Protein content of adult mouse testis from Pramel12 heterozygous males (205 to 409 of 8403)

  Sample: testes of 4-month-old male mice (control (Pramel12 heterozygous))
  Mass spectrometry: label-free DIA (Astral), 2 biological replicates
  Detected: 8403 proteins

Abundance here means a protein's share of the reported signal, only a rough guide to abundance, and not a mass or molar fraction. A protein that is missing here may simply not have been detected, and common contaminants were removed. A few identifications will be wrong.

rank	gene	name	amount (ppm)
205	Cyp17a1	Steroid 17-alpha-hydroxylase/17,20 lyase	740
206	Hspa1l	Heat shock 70 kDa protein 1-like	740
207	Thop1	Thimet oligopeptidase	730
208	Tsga8	Testis-specific gene A8 protein	730
209	Pcyt1a	Choline-phosphate cytidylyltransferase A	730
210	Rplp0	Large ribosomal subunit protein uL10	730
211	Ube2d2b	Ubiquitin-conjugating enzyme E2 D2B	730
212	Tubb6	Tubulin beta-6 chain	720
213	Canx	Calnexin	720
214	Ptma	Prothymosin alpha	720
215	Oxct2a	Succinyl-CoA:3-ketoacid coenzyme A transferase 2A, mitochondrial	710
216	Atp5mf	ATP synthase F(0) complex subunit f, mitochondrial	710
217	Irgc	Interferon-inducible GTPase 5	710
218	Dnah1	Dynein axonemal heavy chain 1	710
219	Acot7	Cytosolic acyl coenzyme A thioester hydrolase	710
220	Eif5a	Eukaryotic translation initiation factor 5A-1	700
221	Ybx3	Y-box-binding protein 3	700
222	Acrbp	Acrosin-binding protein	700
223	Pcbp1	Poly(rC)-binding protein 1	700
224	Hadhb	Trifunctional enzyme subunit beta, mitochondrial	700
225	Mdh1	Malate dehydrogenase, cytoplasmic	700
226	Stmn1	Stathmin	690
227	Dynll2	Dynein light chain 2, cytoplasmic	690
228	Tomm34	Mitochondrial import receptor subunit TOM34	690
229	Gmps	GMP synthase [glutamine-hydrolyzing]	690
230	Rab11b	Ras-related protein Rab-11B	680
231	Cby2	Protein chibby homolog 2	680
232	Psip1	PC4 and SFRS1-interacting protein	680
233	Ddt	D-dopachrome decarboxylase	680
234	Acp1	Low molecular weight phosphotyrosine protein phosphatase	680
235	Prps1	Ribose-phosphate pyrophosphokinase 1	670
236	Dstn	Destrin	670
237	Akr1b8	Aldose reductase-related protein 2	670
238	Ranbp1	Ran-specific GTPase-activating protein	660
239	Pafah1b2	Platelet-activating factor acetylhydrolase IB subunit alpha2	660
240	Rps20	Small ribosomal subunit protein uS10	660
241	Cyc1	Cytochrome c1, heme protein, mitochondrial	660
242	Naxe	NAD(P)H-hydrate epimerase	660
243	Srsf7	Serine/arginine-rich splicing factor 7	650
244	Cand1	Cullin-associated NEDD8-dissociated protein 1	650
245	Cltc	Clathrin heavy chain 1	650
246	Acrv1	Acrosomal protein SP-10	650
247	Ly6k	Lymphocyte antigen 6K	640
248	Hnrnpl	Heterogeneous nuclear ribonucleoprotein L	640
249	D1Pas1	Putative ATP-dependent RNA helicase Pl10	640
250	Clgn	Calmegin	640
251	Cfap36	Cilia- and flagella-associated protein 36	640
252	Npm1	Nucleophosmin	640
253	Dars1	Aspartate--tRNA ligase, cytoplasmic	640
254	Eif4a2	Eukaryotic initiation factor 4A-II	640
255	S100a10	Protein S100-A10	630
256	Hspa9	Stress-70 protein, mitochondrial	630
257	Eif3h	Eukaryotic translation initiation factor 3 subunit H	630
258	Hnrnpab	Heterogeneous nuclear ribonucleoprotein A/B	630
259	Impa1	Inositol monophosphatase 1	630
260	Mif	Macrophage migration inhibitory factor	630
261	Rpl12	Large ribosomal subunit protein uL11	620
262	Cabs1	Calcium-binding and spermatid-specific protein 1	620
263	Ace	Angiotensin-converting enzyme	620
264	Cyb5r3	NADH-cytochrome b5 reductase 3	620
265	Rps7	Small ribosomal subunit protein eS7	620
266	Ppib	Peptidyl-prolyl cis-trans isomerase B	620
267	Fus	RNA-binding protein FUS	620
268	Rps21	Small ribosomal subunit protein eS21	610
269	Prm2	Protamine-2	610
270	Rab2a	Ras-related protein Rab-2A	610
271	Rps14	Small ribosomal subunit protein uS11	610
272	Aco2	Aconitate hydratase, mitochondrial	610
273	Rack1	Small ribosomal subunit protein RACK1	610
274	Cox6b2	Cytochrome c oxidase subunit 6B2	610
275	Arhgdia	Rho GDP-dissociation inhibitor 1	600
276	Ahcy	Adenosylhomocysteinase	600
277	Hspa4	Heat shock 70 kDa protein 4	600
278	Wwc2	Protein WWC2	600
279	Tpp2	Tripeptidyl-peptidase 2	600
280	Cox6c	Cytochrome c oxidase subunit 6C	590
281	Elob	Elongin-B	590
282	Serpina1c	Alpha-1-antitrypsin 1-3	590
283	Ube2l3	Ubiquitin-conjugating enzyme E2 L3	590
284	Rps10	Small ribosomal subunit protein eS10	590
285	Snrpe	Small nuclear ribonucleoprotein E	590
286	Cfl2	Cofilin-2	590
287	Snrpd3	Small nuclear ribonucleoprotein Sm D3	590
288	Acat1	Acetyl-CoA acetyltransferase, mitochondrial	590
289	Gsta3	Glutathione S-transferase A3	580
290	Ap2b1	AP-2 complex subunit beta	580
291	Vat1	Synaptic vesicle membrane protein VAT-1 homolog	580
292	Rps18	Small ribosomal subunit protein uS13	580
293	Bsg	Basigin	580
294	Ak2	Adenylate kinase 2, mitochondrial	570
295	Cox7c	Cytochrome c oxidase subunit 7C, mitochondrial	570
296	Rtn4	Reticulon-4	570
297	Cse1l	Exportin-2	570
298	Anxa2	Annexin A2	570
299	Cox5a	Cytochrome c oxidase subunit 5A, mitochondrial	570
300	Glrx3	Glutaredoxin-3	560
301	Ywhab	14-3-3 protein beta/alpha	560
302	Tsks	Testis-specific serine kinase substrate	560
303	Cirbp	Cold-inducible RNA-binding protein	560
304	Exosc7	Exosome complex exonuclease RRP42	560
305	Sfn	14-3-3 protein sigma	560
306	Uqcrq	Cytochrome b-c1 complex subunit 8	560
307	Lypd4	Ly6/PLAUR domain-containing protein 4	550
308	Tcp11	T-complex protein 11	550
309	Ube2i	SUMO-conjugating enzyme UBC9	550
310	Creld2	Protein disulfide isomerase Creld2	550
311	Qars1	Glutamine--tRNA ligase	550
312	Tecr	Very-long-chain enoyl-CoA reductase	540
313	Gk2	Glycerol kinase 2	540
314	Sar1b	Small COPII coat GTPase SAR1B	540
315	Tpm1	Tropomyosin alpha-1 chain	540
316	Matr3	Matrin-3	530
317	Ropn1	Ropporin-1	530
318	Gnb2	Guanine nucleotide-binding protein G(I)/G(S)/G(T) subunit beta-2	530
319	Acox3	Peroxisomal acyl-coenzyme A oxidase 3	530
320	Ncl	Nucleolin	530
321	Adh5	Alcohol dehydrogenase class-3	530
322	Ephx1	Epoxide hydrolase 1	530
323	Zp3r	Zona pellucida sperm-binding protein 3 receptor	530
324	Apoa1	Apolipoprotein A-I	530
325	Snrpb	Small nuclear ribonucleoprotein-associated protein B	530
326	Sfpq	Splicing factor, proline- and glutamine-rich	530
327	Prdx5	Peroxiredoxin-5, mitochondrial	530
328	Spata20	Spermatogenesis-associated protein 20	520
329	Akr1c6	Estradiol 17 beta-dehydrogenase 5	520
330	H2ab1	Histone H2A-Bbd type 1	520
331	Hsd3b1	3 beta-hydroxysteroid dehydrogenase/Delta 5-->4-isomerase type 1	520
332	Adam2	Disintegrin and metalloproteinase domain-containing protein 2	510
333	Acsbg1	Long-chain-fatty-acid--CoA ligase ACSBG1	510
334	Ilf3	Interleukin enhancer-binding factor 3	510
335	Slc3a2	Amino acid transporter heavy chain SLC3A2	510
336	Stip1	Stress-induced-phosphoprotein 1	510
337	Aven	Cell death regulator Aven	510
338	Eloc	Elongin-C	510
339	Akr1e2	1,5-anhydro-D-fructose reductase	510
340	Rap1b	Ras-related protein Rap-1b	500
341	Fkbp4	Peptidyl-prolyl cis-trans isomerase FKBP4	500
342	Znf385b	Zinc finger protein 385B	500
343	Ppp1cc	Serine/threonine-protein phosphatase PP1-gamma catalytic subunit	500
344	P4hb	Protein disulfide-isomerase	500
345	Hmgb2	High mobility group protein B2	500
346	Ddb1	DNA damage-binding protein 1	500
347	Rps15a	Small ribosomal subunit protein uS8	500
348	Lum	Lumican	500
349	H2az1	Histone H2A.Z	500
350	Hadha	Trifunctional enzyme subunit alpha, mitochondrial	500
351	Pgrmc1	Membrane-associated progesterone receptor component 1	500
352	Naca	Nascent polypeptide-associated complex subunit alpha, muscle-specific form	490
353	Ywhaq	14-3-3 protein theta	490
354	Snrnp70	U1 small nuclear ribonucleoprotein 70 kDa	490
355	Pttg1ip	Pituitary tumor-transforming gene 1 protein-interacting protein	490
356	Mgst1	Microsomal glutathione S-transferase 1	490
357	Actl7b	Actin-like protein 7B	480
358	Dync1h1	Cytoplasmic dynein 1 heavy chain 1	480
359	Sf3b1	Splicing factor 3B subunit 1	480
360	Psma7	Proteasome subunit alpha type-7	480
361	Ugt1a6	UDP-glucuronosyltransferase 1A6	480
362	Prkar1a	cAMP-dependent protein kinase type I-alpha regulatory subunit	480
363	Eef1d	Elongation factor 1-delta	470
364	Skp1	S-phase kinase-associated protein 1	470
365	Tpi1	Triosephosphate isomerase	470
366	Nudc	Nuclear migration protein nudC	470
367	Uba1	Ubiquitin-like modifier-activating enzyme 1	470
368	Rps4x	Small ribosomal subunit protein eS4	470
369	Atp2a2	Sarcoplasmic/endoplasmic reticulum calcium ATPase 2	470
370	Psma3	Proteasome subunit alpha type-3	470
371	Epb41l2	Band 4.1-like protein 2	470
372	Tuba8	Tubulin alpha-8 chain	470
373	Rps16	Small ribosomal subunit protein uS9	470
374	Prpf19	Pre-mRNA-processing factor 19	470
375	Ddost	Dolichyl-diphosphooligosaccharide--protein glycosyltransferase 48 kDa subunit	460
376	Trap1	Heat shock protein 75 kDa, mitochondrial	460
377	Glul	Glutamine synthetase	460
378	Pfkm	ATP-dependent 6-phosphofructokinase, muscle type	460
379	Psma6	Proteasome subunit alpha type-6	460
380	Eif1	Eukaryotic translation initiation factor 1	460
381	Chchd2	Coiled-coil-helix-coiled-coil-helix domain-containing protein 2	460
382	Kpnb1	Importin subunit beta-1	460
383	Khdrbs1	KH domain-containing, RNA-binding, signal transduction-associated protein 1	460
384	GCAB_MOUSE	Ig gamma-2A chain C region secreted form	460
385	Psmb1	Proteasome subunit beta type-1	450
386	Ifi204	Interferon-activable protein 204	450
387	Sod2	Superoxide dismutase [Mn], mitochondrial	450
388	Rpn1	Dolichyl-diphosphooligosaccharide--protein glycosyltransferase subunit 1	450
389	Akap3	A-kinase anchor protein 3	450
390	Lman2	Vesicular integral-membrane protein VIP36	450
391	Igkc	Immunoglobulin kappa constant	450
392	Nutf2	Nuclear transport factor 2	450
393	Rabgap1	Rab GTPase-activating protein 1	450
394	Cap1	Adenylyl cyclase-associated protein 1	450
395	Rplp1	Large ribosomal subunit protein P1	450
396	Rps2	Small ribosomal subunit protein uS5	450
397	Gsta2	Glutathione S-transferase A2	450
398	Rpl13	Large ribosomal subunit protein eL13	450
399	H1-6	Histone H1t	450
400	Atp1a1	Sodium/potassium-transporting ATPase subunit alpha-1	450
401	Hnrnpa1	Heterogeneous nuclear ribonucleoprotein A1	440
402	Dhx9	ATP-dependent RNA helicase A	440
403	Kif9	Kinesin-like protein KIF9	440
404	Tdrd6	Tudor domain-containing protein 6	440
405	Snrpd2	Small nuclear ribonucleoprotein Sm D2	440
406	Gdi2	Rab GDP dissociation inhibitor beta	440
407	Ptbp2	Polypyrimidine tract-binding protein 2	440
408	Uba2	SUMO-activating enzyme subunit 2	440
409	Vars1	Valine--tRNA ligase	440